== Plasmodium falciparum PF3D7_0618000 CCAAT-box DNA binding protein subunit B ==

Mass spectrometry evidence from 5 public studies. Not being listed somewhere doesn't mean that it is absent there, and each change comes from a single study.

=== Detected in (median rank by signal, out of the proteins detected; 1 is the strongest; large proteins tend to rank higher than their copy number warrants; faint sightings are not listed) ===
  cultured cells (Plasmodium falciparum with Homo sapiens) [#120 of 2500 (1 study)]
  gametocytes [#300 of 4300 (1 study)]
  cultured cells [#320 of 3500 (3 studies, 270 to 1000)]
  asexual blood stage (Plasmodium falciparum with Homo sapiens) [#2400 of 5900 (1 study)]